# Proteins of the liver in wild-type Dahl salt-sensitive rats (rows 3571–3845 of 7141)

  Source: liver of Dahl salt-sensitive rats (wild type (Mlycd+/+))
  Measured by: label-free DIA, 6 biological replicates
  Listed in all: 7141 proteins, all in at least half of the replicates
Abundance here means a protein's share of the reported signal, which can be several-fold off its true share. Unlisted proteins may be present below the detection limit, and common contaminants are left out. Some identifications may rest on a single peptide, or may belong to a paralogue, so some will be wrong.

  Alg2 (Alpha-1,3/1,6-mannosyltransferase ALG2) | 11 ppm
  Chka (Choline kinase alpha) | 11 ppm
  Accs (1-aminocyclopropane-1-carboxylate synthase-like) | 11 ppm
  Inpp5k (Inositol polyphosphate-5-phosphatase K) | 11 ppm
  Stat6 (Signal transducer and activator of transcription) | 11 ppm
  Tnpo3 (Transportin 3) | 11 ppm
  Dnajc7 (DnaJ homolog subfamily C member 7) | 11 ppm
  Gadd45gip1 (Large ribosomal subunit protein mL64) | 11 ppm
  Camsap3 (Calmodulin regulated spectrin-associated protein family, member 3) | 11 ppm
  Klc1 (Kinesin light chain 1) | 11 ppm
  Mrpl22 (Large ribosomal subunit protein uL22m) | 11 ppm
  A0A1W2Q6I2 | 11 ppm
  Gtf2a1 (Transcription initiation factor IIA subunit 1) | 11 ppm
  A0A096MKE2 | 11 ppm
  Cbx5 (Cbx5 protein) | 11 ppm
  Spg7 (Mitochondrial inner membrane m-AAA protease component paraplegin) | 11 ppm
  Cd302 (CD302 antigen) | 11 ppm
  Dap (Death-associated protein 1) | 11 ppm
  Mre11 (Double-strand break repair protein MRE11) | 11 ppm
  Galnt1 (Polypeptide N-acetylgalactosaminyltransferase 1) | 11 ppm
  Lcat (Phosphatidylcholine-sterol acyltransferase) | 11 ppm
  Bcat2 (Branched-chain-amino-acid aminotransferase, mitochondrial) | 11 ppm
  Icam2 (Intercellular adhesion molecule 2) | 11 ppm
  Cstf1 (Cleavage stimulation factor subunit 1) | 11 ppm
  Dcaf8 (DDB1- and CUL4-associated factor 8) | 11 ppm
  Raver1 (Ribonucleoprotein PTB-binding 1) | 11 ppm
  Tcaf2c (TRPM8 channel associated factor 2C) | 11 ppm
  Me2 (Malic enzyme) | 11 ppm
  Uck1 (Uridine-cytidine kinase) | 11 ppm
  Pithd1 (PITH domain-containing protein 1) | 11 ppm
  Cenpe (Centromere-associated protein E) | 11 ppm
  Sfxn2 (Sidoreflexin) | 11 ppm
  Dmd (Dystrophin) | 11 ppm
  Atp1a4 (Sodium/potassium-transporting ATPase subunit alpha-4) | 11 ppm
  Dnajc12 (DnaJ homolog subfamily C member 12) | 11 ppm
  Rsl1d1 (Ribosomal L1 domain-containing protein 1) | 11 ppm
  Dhrs7b (Dehydrogenase/reductase SDR family member 7B) | 11 ppm
  Rhbdd1 (Rhomboid-related protein 4) | 11 ppm
  Ndufaf5 (Arginine-hydroxylase NDUFAF5, mitochondrial) | 11 ppm
  Zzef1 (Zinc finger ZZ-type and EF-hand domain containing 1) | 11 ppm
  Sars2 (Serine--tRNA ligase, mitochondrial) | 11 ppm
  Crls1 (Cardiolipin synthase (CMP-forming)) | 11 ppm
  Smpdl3a (Cyclic GMP-AMP phosphodiesterase SMPDL3A) | 11 ppm
  Tomm34 (Mitochondrial import receptor subunit TOM34) | 11 ppm
  Q497A9 | 11 ppm
  Vps26c (Vacuolar protein sorting-associated protein 26C) | 11 ppm
  Pex3 (Peroxisomal biogenesis factor 3) | 11 ppm
  Rnd3 (Rho-related GTP-binding protein RhoE) | 11 ppm
  C1s (Complement C1s subcomponent) | 11 ppm
  Mpdz (Multiple PDZ domain protein) | 11 ppm
  LOC120100841 (Guanine nucleotide exchange factor MSS4) | 11 ppm
  Kras (GTPase KRas) | 11 ppm
  A0A0G2K6C7 | 11 ppm
  U2af1 (U2 small nuclear RNA auxiliary factor 1) | 11 ppm
  Mrps26 (Small ribosomal subunit protein mS26) | 11 ppm
  Pip4k2b (Phosphatidylinositol 5-phosphate 4-kinase type-2 beta) | 11 ppm
  Sgk2 (Serine/threonine-protein kinase Sgk2) | 11 ppm
  Micu1 (Calcium uptake protein 1, mitochondrial) | 11 ppm
  Uros (Uroporphyrinogen III synthase) | 11 ppm
  Q6P6G2 (Bombesin receptor-activated protein C6orf89 homolog) | 11 ppm
  D4ADD8 | 11 ppm
  Mgam (Maltase-glucoamylase 2) | 11 ppm
  Retreg3 (Fam134c protein) | 11 ppm
  Dnajc10 (DnaJ homolog subfamily C member 10) | 11 ppm
  Dlc1 (Rho GTPase-activating protein 7) | 11 ppm
  Arpp19 (cAMP-regulated phosphoprotein 19) | 11 ppm
  Sirt5 (NAD-dependent protein deacylase sirtuin-5, mitochondrial) | 11 ppm
  Nup50 (Nuclear pore complex protein Nup50) | 11 ppm
  Xrn1 (5'-3' exoribonuclease 1) | 11 ppm
  Spast (Spastin) | 11 ppm
  Ensa (Alpha-endosulfine) | 11 ppm
  Uqcc4 (Ubiquinol-cytochrome c reductase complex assembly factor 4) | 11 ppm
  Q5RJS3 | 11 ppm
  Arfgef1 (Brefeldin A-inhibited guanine nucleotide-exchange protein 1) | 11 ppm
  Sugct (Succinyl-CoA:glutarate CoA-transferase) | 11 ppm
  Agpat3 (1-acylglycerol-3-phosphate O-acyltransferase 3) | 11 ppm
  Luzp1 (Leucine zipper protein 1) | 11 ppm
  Smpd4 (Sphingomyelin phosphodiesterase 4) | 11 ppm
  Srsf4 (Serine and arginine rich splicing factor 4) | 11 ppm
  Maged1 (Melanoma-associated antigen D1) | 10 ppm
  Azgp1 (Zinc-alpha-2-glycoprotein) | 10 ppm
  Haus4 (HAUS augmin-like complex, subunit 4) | 10 ppm
  Ptrhd1 (peptidyl-tRNA hydrolase) | 10 ppm
  Meaf6 (Chromatin modification-related protein MEAF6) | 10 ppm
  Hk1 (Hexokinase-1) | 10 ppm
  Heatr6 (HEAT repeat-containing protein 6) | 10 ppm
  A0A8I6AH33 | 10 ppm
  Ttc39c (Tetratricopeptide repeat protein 39C) | 10 ppm
  Hdac2 (Histone deacetylase 2) | 10 ppm
  Prp4k (Serine/threonine-protein kinase PRP4 homolog) | 10 ppm
  Jchain (Joining chain of multimeric IgA and IgM) | 10 ppm
  Rab28 (Ras-related protein Rab-28) | 10 ppm
  Trim47 (E3 ubiquitin-protein ligase TRIM47) | 10 ppm
  Cybrd1 (Plasma membrane ascorbate-dependent reductase CYBRD1) | 10 ppm
  Leo1 (RNA polymerase-associated protein LEO1) | 10 ppm
  Hdhd2 (Haloacid dehalogenase-like hydrolase domain-containing protein 2) | 10 ppm
  ENSRNOG00000064041 (Ig-like domain-containing protein) | 10 ppm
  Tp53rkb (non-specific serine/threonine protein kinase) | 10 ppm
  Cc2d1b (Coiled-coil and C2 domain-containing protein 1B) | 10 ppm
  Ptgfrn (Prostaglandin F2 receptor negative regulator) | 10 ppm
  Pip4p1 (Type 1 phosphatidylinositol 4,5-bisphosphate 4-phosphatase) | 10 ppm
  Rbm4b (RNA-binding protein 4B) | 10 ppm
  Mocs3 (Adenylyltransferase and sulfurtransferase MOCS3) | 10 ppm
  Rabgap1 (RAB GTPase activating protein 1) | 10 ppm
  Vma12 (Vacuolar ATPase assembly protein VMA12) | 10 ppm
  Mrpl23 (Large ribosomal subunit protein uL23m) | 10 ppm
  Fundc1 (FUN14 domain-containing protein 1) | 10 ppm
  Cdkn2aip (CDKN2A-interacting protein) | 10 ppm
  C1qa (Complement C1q subcomponent subunit A) | 10 ppm
  Trappc4 (Trafficking protein particle complex subunit 4) | 10 ppm
  Abcb8 (Mitochondrial potassium channel ATP-binding subunit) | 10 ppm
  Nup153 (Nuclear pore complex protein Nup153) | 10 ppm
  D3Z8W0 | 10 ppm
  Washc3 (WASH complex subunit 3) | 10 ppm
  Obp3 (Alpha-2u globulin PGCL4) | 10 ppm
  Mrpl19 (Large ribosomal subunit protein bL19m) | 10 ppm
  Mindy1 (Ubiquitin carboxyl-terminal hydrolase MINDY-1) | 10 ppm
  Mto1 (5-taurinomethyluridine-[tRNA] synthase subunit MTO1, mitochondrial) | 10 ppm
  Derpc (Decreased expression in renal and prostate cancer protein) | 10 ppm
  Slc25a46 (Mitochondrial outer membrane protein SLC25A46) | 10 ppm
  Q6AYB2 | 10 ppm
  Aoc3 (Amine oxidase [copper-containing] 3) | 10 ppm
  Mboat7 (Leukocyte receptor cluster member 4) | 10 ppm
  Smu1 (WD40 repeat-containing protein SMU1) | 10 ppm
  Nudt12 (NAD-capped RNA hydrolase NUDT12) | 10 ppm
  Frg1-ps1 (Protein FRG1) | 10 ppm
  Tssc4 (U5 small nuclear ribonucleoprotein TSSC4) | 10 ppm
  Ndrg3 (Protein NDRG3) | 10 ppm
  Pmvk (Phosphomevalonate kinase) | 10 ppm
  Golga3 (Golgin A3) | 10 ppm
  Asns (Asparagine synthetase [glutamine-hydrolyzing]) | 10 ppm
  Ints3 (Integrator complex subunit 3) | 10 ppm
  Ctr9 (RNA polymerase-associated protein CTR9 homolog) | 10 ppm
  Smim8 (Small integral membrane protein 8) | 10 ppm
  Nup35 (Nucleoporin NUP35) | 10 ppm
  Sft2d3 (Vesicle transport protein) | 10 ppm
  Dgat1 (Diacylglycerol O-acyltransferase 1) | 10 ppm
  Trip4 (Activating signal cointegrator 1) | 10 ppm
  Dip2a (Disco-interacting protein 2 homolog A) | 10 ppm
  Snx18 (Sorting nexin) | 10 ppm
  Chm (Rab proteins geranylgeranyltransferase component A 1) | 10 ppm
  Phaf1 (Phagosome assembly factor 1) | 10 ppm
  Rab4b (Ras-related protein Rab-4B) | 10 ppm
  Usp16 (Ubiquitin carboxyl-terminal hydrolase 16) | 10 ppm
  Alg3 (Dol-P-Man:Man(5)GlcNAc(2)-PP-Dol alpha-1,3-mannosyltransferase) | 10 ppm
  Ulk3 (Serine/threonine-protein kinase ULK3) | 10 ppm
  C6 (Complement component C6) | 10 ppm
  Cdc42ep1 (Cdc42 effector protein 1) | 10 ppm
  Gstm5 (Glutathione S-transferase Mu 5) | 10 ppm
  Plekha6 (Pleckstrin homology domain containing A6) | 10 ppm
  Sympk (Symplekin scaffold protein) | 10 ppm
  Zhx3 (Zinc fingers and homeoboxes protein 3) | 10 ppm
  RT1-Bb (Rano class II histocompatibility antigen, B-1 beta chain) | 10 ppm
  Arap1 (Arf-GAP with Rho-GAP domain, ANK repeat and PH domain-containing protein 1) | 10 ppm
  Polr2c (DNA-directed RNA polymerase II subunit RPB3) | 10 ppm
  Parp10 (Poly [ADP-ribose] polymerase) | 10 ppm
  Ociad2 (OCIA domain containing 2) | 10 ppm
  Cwc15 (Spliceosome-associated protein CWC15 homolog) | 10 ppm
  Dab2 (Disabled homolog 2) | 10 ppm
  Ptp4a1 (Protein tyrosine phosphatase type IVA 1) | 9.9 ppm
  ENSRNOG00000069815 (RRM domain-containing protein) | 9.9 ppm
  Dhrs11 (Dehydrogenase/reductase SDR family member 11) | 9.9 ppm
  Hnf4a (Hepatocyte nuclear factor 4-alpha) | 9.9 ppm
  Polr2a (DNA-directed RNA polymerase subunit) | 9.9 ppm
  Mrps2 (Mitochondrial ribosomal protein S2) | 9.9 ppm
  Ndst1 (Bifunctional heparan sulfate N-deacetylase/N-sulfotransferase 1) | 9.9 ppm
  Marchf5 (E3 ubiquitin-protein ligase MARCHF5) | 9.9 ppm
  Slc35a3 (UDP-N-acetylglucosamine transporter) | 9.9 ppm
  Fastkd2 (FAST kinase domain-containing protein 2, mitochondrial) | 9.9 ppm
  Ldhb (L-lactate dehydrogenase B chain) | 9.8 ppm
  Eif4g3 (Eukaryotic translation initiation factor 4 gamma, 3) | 9.8 ppm
  Rps6ka2 (Ribosomal protein S6 kinase) | 9.8 ppm
  Slc35d1 (Solute carrier family 35 member D1) | 9.8 ppm
  Plekhf1 (Pleckstrin homology domain-containing family F member 1) | 9.8 ppm
  Pank2 (Pantothenate kinase 2) | 9.8 ppm
  Serpind1 (Heparin cofactor 2) | 9.8 ppm
  Cd2bp2 (CD2 antigen cytoplasmic tail-binding protein 2) | 9.8 ppm
  Tmem147 (BOS complex subunit TMEM147) | 9.8 ppm
  A0A8I6AM23 | 9.8 ppm
  Igf1r (Insulin-like growth factor 1 receptor) | 9.8 ppm
  Fbxw17 (F-box and WD-40 domain protein 17) | 9.8 ppm
  Msi2 (RNA-binding protein Musashi homolog 2) | 9.7 ppm
  Edem3 (alpha-1,2-Mannosidase) | 9.7 ppm
  Ncbp3 (Nuclear cap-binding protein subunit 3) | 9.7 ppm
  Nid2 (Nidogen-2) | 9.7 ppm
  Sart1 (U4/U6.U5 tri-snRNP-associated protein 1) | 9.7 ppm
  Slc15a4 (Solute carrier family 15 member 4) | 9.7 ppm
  Mtss1 (MTSS I-BAR domain containing 1) | 9.7 ppm
  Thg1l (Probable tRNA(His) guanylyltransferase) | 9.7 ppm
  Dnajc5 (DnaJ homolog subfamily C member 5) | 9.7 ppm
  Tbck (TBC1 domain containing kinase) | 9.7 ppm
  Fgl1 (Fibrinogen-like protein 1) | 9.7 ppm
  Chmp2b (Charged multivesicular body protein 2B) | 9.7 ppm
  Svil (Supervillin) | 9.7 ppm
  Fdx1 (Adrenodoxin, mitochondrial) | 9.7 ppm
  Ndufab1 (Acyl carrier protein) | 9.7 ppm
  Iws1 (Protein IWS1 homolog) | 9.7 ppm
  Slc35a1 (Solute carrier family 35 member A1) | 9.7 ppm
  Oga (Protein O-GlcNAcase) | 9.7 ppm
  Rasip1 (Ras-interacting protein 1) | 9.7 ppm
  A0A8I5ZZN6 | 9.7 ppm
  Pde2a (cGMP-dependent 3',5'-cyclic phosphodiesterase) | 9.7 ppm
  Phka1 (Phosphorylase b kinase regulatory subunit alpha, skeletal muscle isoform) | 9.7 ppm
  Pard6b (Par-6 family cell polarity regulator beta) | 9.7 ppm
  Enoph1 (Enolase-phosphatase E1) | 9.7 ppm
  Fkbp9 (Peptidyl-prolyl cis-trans isomerase FKBP9) | 9.6 ppm
  Mta3 (Metastasis associated 1 family, member 3) | 9.6 ppm
  D3ZY56 | 9.6 ppm
  Ppil4 (Peptidyl-prolyl cis-trans isomerase) | 9.6 ppm
  Ubac2 (Ubiquitin-associated domain-containing protein 2) | 9.6 ppm
  Slc39a14 (Metal cation symporter ZIP14) | 9.6 ppm
  Lamtor3 (Ragulator complex protein LAMTOR3) | 9.6 ppm
  Mtrf1 (Mitochondrial translation release factor 1) | 9.6 ppm
  Meak7 (MTOR-associated protein MEAK7) | 9.5 ppm
  Tmem222 (Transmembrane protein 222) | 9.5 ppm
  Slc25a32 (Solute carrier family 25 member 32) | 9.5 ppm
  Fam20b (FAM20B, glycosaminoglycan xylosylkinase) | 9.5 ppm
  Ptdss2 (Phosphatidylserine synthase 2) | 9.5 ppm
  Plekha5 (Pleckstrin homology domain containing A5) | 9.5 ppm
  Uqcrh (Cytochrome b-c1 complex subunit 6, mitochondrial) | 9.5 ppm
  Ugt2a3 (UDP glucuronosyltransferase family 2 member A3) | 9.5 ppm
  Elmo2 (Engulfment and cell motility 2) | 9.5 ppm
  Lsg1 (Large subunit GTPase 1 homolog) | 9.5 ppm
  Ppfia1 (PTPRF interacting protein alpha 1) | 9.5 ppm
  Sidt2 (SID1 transmembrane family member 2) | 9.5 ppm
  Synpo2 (Synaptopodin-2) | 9.5 ppm
  Csrp2 (Cysteine and glycine-rich protein 2) | 9.5 ppm
  A0A8I6GHU4 | 9.4 ppm
  Pik3r1 (Phosphatidylinositol 3-kinase regulatory subunit alpha) | 9.4 ppm
  B5DF57 | 9.4 ppm
  Clic2 (Chloride intracellular channel protein 2) | 9.4 ppm
  Rtf1 (RNA polymerase-associated protein RTF1 homolog) | 9.4 ppm
  Cutc (Copper homeostasis protein cutC homolog) | 9.4 ppm
  Crat (Carnitine O-acetyltransferase) | 9.4 ppm
  Rabep1 (Rab GTPase-binding effector protein 1) | 9.4 ppm
  Dohh (Deoxyhypusine hydroxylase) | 9.4 ppm
  Ist1 (IST1 homolog) | 9.4 ppm
  Sf3b6 (Splicing factor 3B subunit 6) | 9.4 ppm
  Parg (Poly(ADP-ribose) glycohydrolase) | 9.4 ppm
  Mob3b (MOB kinase activator 3B) | 9.4 ppm
  Ppig (Peptidyl-prolyl cis-trans isomerase G) | 9.4 ppm
  Gdpd1 (Lysophospholipase D GDPD1) | 9.4 ppm
  Apip (Methylthioribulose-1-phosphate dehydratase) | 9.4 ppm
  Rrm1 (Ribonucleoside-diphosphate reductase) | 9.4 ppm
  Hddc2 (5'-deoxynucleotidase HDDC2) | 9.4 ppm
  Sbf1 (SET binding factor 1) | 9.4 ppm
  Tat (Tyrosine aminotransferase) | 9.4 ppm
  Ykt6 (Synaptobrevin homolog YKT6) | 9.4 ppm
  Lyrm7 (Complex III assembly factor LYRM7) | 9.4 ppm
  Dym (Dymeclin) | 9.4 ppm
  Bysl (Bystin) | 9.4 ppm
  Fcgr1a (High affinity immunoglobulin gamma Fc receptor I) | 9.3 ppm
  Mrps24 (Mitochondrial ribosomal protein S24) | 9.3 ppm
  Bcl2l13 (Bcl2-like 13) | 9.3 ppm
  Scamp1 (Secretory carrier-associated membrane protein 1) | 9.3 ppm
  Zc3hav1 (Zinc finger CCCH-type antiviral protein 1) | 9.3 ppm
  Lsm14a (LSM14A mRNA processing body assembly factor) | 9.3 ppm
  Gfm2 (Ribosome-releasing factor 2, mitochondrial) | 9.3 ppm
  Arhgap17 (Rho GTPase-activating protein 17) | 9.3 ppm
  A0A8I5ZXL6 | 9.3 ppm
  Wfs1 (Wolframin ER transmembrane glycoprotein) | 9.3 ppm
  Pes1 (Pescadillo homolog) | 9.3 ppm
  Q4QQV0 | 9.3 ppm
  Rsrc2 (Arginine/serine-rich coiled-coil protein 2) | 9.3 ppm
  Tom1l2 (Target of myb1 like 2 membrane trafficking protein) | 9.3 ppm
  Bud31 (Protein BUD31 homolog) | 9.2 ppm
  Rnf121 (Ring finger protein 121) | 9.2 ppm
  Cops3 (COP9 signalosome complex subunit 3) | 9.2 ppm
  Syf2 (Pre-mRNA-splicing factor SYF2) | 9.2 ppm
  A0A8I6A692 | 9.2 ppm
  Ccz1 (CCZ1 homolog, vacuolar protein trafficking and biogenesis associated) | 9.2 ppm
  Mapkapk2 (non-specific serine/threonine protein kinase) | 9.2 ppm
  Mrpl54 (Large ribosomal subunit protein mL54) | 9.2 ppm
  Mbd3 (Methyl-CpG binding domain protein 3) | 9.2 ppm
  Pafah1b3 (Platelet-activating factor acetylhydrolase IB subunit alpha1) | 9.2 ppm